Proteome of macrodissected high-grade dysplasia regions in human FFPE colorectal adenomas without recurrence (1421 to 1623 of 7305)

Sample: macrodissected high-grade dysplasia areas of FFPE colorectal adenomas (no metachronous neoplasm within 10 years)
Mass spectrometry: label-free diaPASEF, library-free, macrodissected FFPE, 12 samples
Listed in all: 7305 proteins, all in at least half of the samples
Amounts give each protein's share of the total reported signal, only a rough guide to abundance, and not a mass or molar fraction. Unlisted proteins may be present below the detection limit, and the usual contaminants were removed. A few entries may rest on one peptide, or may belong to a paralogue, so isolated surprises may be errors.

symbol	description	abundance (%)
ACOX1	Peroxisomal acyl-coenzyme A oxidase 1	0.013
UBE2V2	Ubiquitin-conjugating enzyme E2 variant 2	0.013
OAT	Ornithine aminotransferase, mitochondrial	0.013
RPL7	Large ribosomal subunit protein uL30	0.013
MUC2	Mucin-2	0.013
CORO7	Coronin-7	0.013
APOE	Apolipoprotein E	0.013
RANBP2	E3 SUMO-protein ligase RanBP2	0.013
FXYD3	FXYD domain-containing ion transport regulator 3	0.013
PYM1	Partner of Y14 and mago	0.013
MRPL4	Large ribosomal subunit protein uL4m	0.013
AP2B1	AP-2 complex subunit beta	0.013
IRGQ	Immunity-related GTPase family Q protein	0.013
SSRP1	FACT complex subunit SSRP1	0.013
WDR77	Methylosome protein WDR77	0.013
SCP2	Sterol carrier protein 2	0.013
ACADSB	Short/branched chain specific acyl-CoA dehydrogenase, mitochondrial	0.013
EIF3D	Eukaryotic translation initiation factor 3 subunit D	0.013
COQ7	NADPH-dependent 3-demethoxyubiquinone 3-hydroxylase, mitochondrial	0.013
ST13	Hsc70-interacting protein	0.013
SNRPF	Small nuclear ribonucleoprotein F	0.013
PBLD	Phenazine biosynthesis-like domain-containing protein	0.013
GSPT1	Eukaryotic peptide chain release factor GTP-binding subunit ERF3A	0.013
NMT1	Glycylpeptide N-tetradecanoyltransferase 1	0.013
UTRN	Utrophin	0.013
KHDRBS1	KH domain-containing, RNA-binding, signal transduction-associated protein 1	0.013
HNMT	Histamine N-methyltransferase	0.013
RBM47	RNA-binding protein 47	0.013
ITGB2	Integrin beta-2	0.013
ECHDC1	Ethylmalonyl-CoA decarboxylase	0.013
PIP4K2C	Phosphatidylinositol 5-phosphate 4-kinase type-2 gamma	0.013
STRAP	Serine-threonine kinase receptor-associated protein	0.013
HS1BP3	HCLS1-binding protein 3	0.013
DHODH	Dihydroorotate dehydrogenase (quinone), mitochondrial	0.013
CCDC180	Coiled-coil domain-containing protein 180	0.013
ARHGEF1	Rho guanine nucleotide exchange factor 1	0.013
LSM1	U6 snRNA-associated Sm-like protein LSm1	0.013
IGF2BP2	Insulin-like growth factor 2 mRNA-binding protein 2	0.013
TIA1	Cytotoxic granule associated RNA binding protein TIA1	0.013
ADH5	Alcohol dehydrogenase class-3	0.013
PACSIN2	Protein kinase C and casein kinase substrate in neurons protein 2	0.013
RAC2	Ras-related C3 botulinum toxin substrate 2	0.013
RPL12	Large ribosomal subunit protein uL11	0.013
STING1	Stimulator of interferon genes protein	0.013
MAVS	Mitochondrial antiviral-signaling protein	0.013
RBM8A	RNA-binding protein 8A	0.013
DPEP1	Dipeptidase 1	0.013
APOB	Apolipoprotein B-100	0.013
HLA-DPB1	HLA class II histocompatibility antigen, DP beta 1 chain	0.013
ERGIC1	Endoplasmic reticulum-Golgi intermediate compartment protein 1	0.013
SEPHS1	Selenide, water dikinase 1	0.013
RPL10A	Large ribosomal subunit protein uL1	0.013
SIRT5	NAD-dependent protein deacylase sirtuin-5, mitochondrial	0.013
TPR	Nucleoprotein TPR	0.013
MBOAT7	Membrane-bound acylglycerophosphatidylinositol O-acyltransferase MBOAT7	0.013
UMPS	Uridine 5'-monophosphate synthase	0.013
NDUFA9	NADH dehydrogenase [ubiquinone] 1 alpha subcomplex subunit 9, mitochondrial	0.013
ARPC1B	Actin-related protein 2/3 complex subunit 1B	0.013
TM9SF2	Transmembrane 9 superfamily member 2	0.013
TFG	Protein TFG	0.013
LIN7C	Protein lin-7 homolog C	0.013
ANKRD22	Ankyrin repeat domain-containing protein 22	0.013
KLC4	Kinesin light chain 4	0.013
AGRN	Agrin	0.013
PTPN6	Tyrosine-protein phosphatase non-receptor type 6	0.013
MAP7	Ensconsin	0.013
ENTPD1	Ectonucleoside triphosphate diphosphohydrolase 1	0.013
CAVIN1	Caveolae-associated protein 1	0.013
AOC1	Diamine oxidase [copper-containing]	0.013
PGK2	Phosphoglycerate kinase 2	0.013
GLRX	Glutaredoxin-1	0.013
TRIR	Telomerase RNA component interacting RNase	0.013
COPS5	COP9 signalosome complex subunit 5	0.013
ROCK2	Rho-associated protein kinase 2	0.013
PSMD7	26S proteasome non-ATPase regulatory subunit 7	0.013
PLEKHA6	Pleckstrin homology domain-containing family A member 6	0.013
IST1	IST1 homolog	0.013
EPS15L1	Epidermal growth factor receptor substrate 15-like 1	0.013
GLUL	Glutamine synthetase	0.013
LSM6	U6 snRNA-associated Sm-like protein LSm6	0.013
DDX1	ATP-dependent RNA helicase DDX1	0.013
CTTN	Src substrate cortactin	0.013
RPL18A	Large ribosomal subunit protein eL20	0.013
GNA13	Guanine nucleotide-binding protein subunit alpha-13	0.013
RPA2	Replication protein A 32 kDa subunit	0.013
PYCR1	Pyrroline-5-carboxylate reductase 1, mitochondrial	0.013
ADAR	Double-stranded RNA-specific adenosine deaminase	0.013
CC2D1A	Coiled-coil and C2 domain-containing protein 1A	0.013
ENO2	Gamma-enolase	0.013
EHHADH	Peroxisomal bifunctional enzyme	0.013
MRPL13	Large ribosomal subunit protein uL13m	0.013
WRNIP1	ATPase WRNIP1	0.013
SUGT1	Protein SGT1 homolog	0.013
WEE1	Wee1-like protein kinase	0.012
EPS8	Epidermal growth factor receptor kinase substrate 8	0.012
DDX5	Probable ATP-dependent RNA helicase DDX5	0.012
AP2A2	AP-2 complex subunit alpha-2	0.012
POLR2A	DNA-directed RNA polymerase II subunit RPB1	0.012
MRPL43	Large ribosomal subunit protein mL43	0.012
RAE1	mRNA export factor RAE1	0.012
JPT1	Jupiter microtubule associated homolog 1	0.012
TPD52	Tumor protein D52	0.012
SRPX	Sushi repeat-containing protein SRPX	0.012
FERMT1	Fermitin family homolog 1	0.012
DNAJC7	DnaJ homolog subfamily C member 7	0.012
EIF4E	Eukaryotic translation initiation factor 4E	0.012
PADI2	Protein-arginine deiminase type-2	0.012
EFTUD2	116 kDa U5 small nuclear ribonucleoprotein component	0.012
BCLAF1	Bcl-2-associated transcription factor 1	0.012
HEXA	Beta-hexosaminidase subunit alpha	0.012
TKFC	Triokinase/FMN cyclase	0.012
HLA-DQB1	HLA class II histocompatibility antigen, DQ beta 1 chain	0.012
TAP2	Antigen peptide transporter 2	0.012
KYAT3	Kynurenine--oxoglutarate transaminase 3	0.012
SUCLA2	Succinate--CoA ligase [ADP-forming] subunit beta, mitochondrial	0.012
PARP4	Protein mono-ADP-ribosyltransferase PARP4	0.012
AZGP1	Zinc-alpha-2-glycoprotein	0.012
DAP3	Small ribosomal subunit protein mS29	0.012
BANF1	Barrier-to-autointegration factor	0.012
DARS2	Aspartate--tRNA ligase, mitochondrial	0.012
NUP107	Nuclear pore complex protein Nup107	0.012
SEC23IP	SEC23-interacting protein	0.012
KTN1	Kinectin	0.012
PITRM1	Presequence protease, mitochondrial	0.012
INTS1	Integrator complex subunit 1	0.012
PSMC1	26S proteasome regulatory subunit 4	0.012
GARS1	Glycine--tRNA ligase	0.012
PDLIM5	PDZ and LIM domain protein 5	0.012
PABPC4	Polyadenylate-binding protein 4	0.012
COMMD2	COMM domain-containing protein 2	0.012
COPG2	Coatomer subunit gamma-2	0.012
PSMD3	26S proteasome non-ATPase regulatory subunit 3	0.012
NUBP2	Cytosolic Fe-S cluster assembly factor NUBP2	0.012
FERMT3	Fermitin family homolog 3	0.012
LAMA4	Laminin subunit alpha-4	0.012
KIF13B	Kinesin-like protein KIF13B	0.012
SH3GL1	Endophilin-A2	0.012
CCDC124	Coiled-coil domain-containing protein 124	0.012
RAD23A	UV excision repair protein RAD23 homolog A	0.012
ADH1C	Alcohol dehydrogenase 1C	0.012
ZNF207	BUB3-interacting and GLEBS motif-containing protein ZNF207	0.012
RPL11	Large ribosomal subunit protein uL5	0.012
HVCN1	Voltage-gated hydrogen channel 1	0.012
RBM10	RNA-binding protein 10	0.012
ST14	Suppressor of tumorigenicity 14 protein	0.012
ATP6V1H	V-type proton ATPase subunit H	0.012
PUF60	Poly(U)-binding-splicing factor PUF60	0.012
BCL2L2	Bcl-2-like protein 2	0.012
DPY30	Protein dpy-30 homolog	0.012
HSPA14	Heat shock 70 kDa protein 14	0.012
PDCD11	Protein RRP5 homolog	0.012
ACSF3	Malonate--CoA ligase ACSF3, mitochondrial	0.012
TJP3	Tight junction protein ZO-3	0.012
CHMP3	Charged multivesicular body protein 3	0.012
CCNK	Cyclin-K	0.012
RPL32	Large ribosomal subunit protein eL32	0.012
NAP1L1	Nucleosome assembly protein 1-like 1	0.012
ERH	Enhancer of rudimentary homolog	0.012
MARS2	Methionine--tRNA ligase, mitochondrial	0.012
MRPL11	Large ribosomal subunit protein uL11m	0.012
BLVRA	Biliverdin reductase A	0.012
TRPM4	Transient receptor potential cation channel subfamily M member 4	0.012
RAB21	Ras-related protein Rab-21	0.012
AP1S1	AP-1 complex subunit sigma-1A	0.012
SERPINB9	Serpin B9	0.012
LUC7L2	Putative RNA-binding protein Luc7-like 2	0.012
ACIN1	Apoptotic chromatin condensation inducer in the nucleus	0.012
DHRS7	Dehydrogenase/reductase SDR family member 7	0.012
PUS7	Pseudouridylate synthase 7 homolog	0.012
PARS2	Probable proline--tRNA ligase, mitochondrial	0.012
SULT1A1	Sulfotransferase 1A1	0.012
DDAH2	Putative hydrolase DDAH2	0.012
LSS	Lanosterol synthase	0.012
AARS2	Alanine--tRNA ligase, mitochondrial	0.012
DTYMK	Thymidylate kinase	0.012
MRPL24	Large ribosomal subunit protein uL24m	0.012
ISOC1	Isochorismatase domain-containing protein 1	0.012
SMC3	Structural maintenance of chromosomes protein 3	0.012
EXOSC6	Exosome complex component MTR3	0.012
ARHGEF16	Rho guanine nucleotide exchange factor 16	0.012
MTREX	Exosome RNA helicase MTR4	0.012
SMARCD2	SWI/SNF-related matrix-associated actin-dependent regulator of chromatin subfamily D member 2	0.012
ARMC10	Armadillo repeat-containing protein 10	0.012
MRPS10	Small ribosomal subunit protein uS10m	0.012
POLD1	DNA polymerase delta catalytic subunit	0.012
RFC5	Replication factor C subunit 5	0.012
ACSM3	Acyl-coenzyme A synthetase ACSM3, mitochondrial	0.012
UBR4	E3 ubiquitin-protein ligase UBR4	0.012
HMGCL	Hydroxymethylglutaryl-CoA lyase, mitochondrial	0.012
PPP1R12A	Protein phosphatase 1 regulatory subunit 12A	0.012
CRKL	Crk-like protein	0.012
TOP1	DNA topoisomerase 1	0.012
SPNS1	Protein spinster homolog 1	0.012
AP3S1	AP-3 complex subunit sigma-1	0.012
ERLIN2	Erlin-2	0.012
CHTOP	Chromatin target of PRMT1 protein	0.012
NUDT5	ADP-sugar pyrophosphatase	0.012
OPLAH	5-oxoprolinase	0.012
NAA25	N-alpha-acetyltransferase 25, NatB auxiliary subunit	0.012
EPHB3	Ephrin type-B receptor 3	0.012
ALDH4A1	Delta-1-pyrroline-5-carboxylate dehydrogenase, mitochondrial	0.012
NUP88	Nuclear pore complex protein Nup88	0.011
SERPINB5	Serpin B5	0.011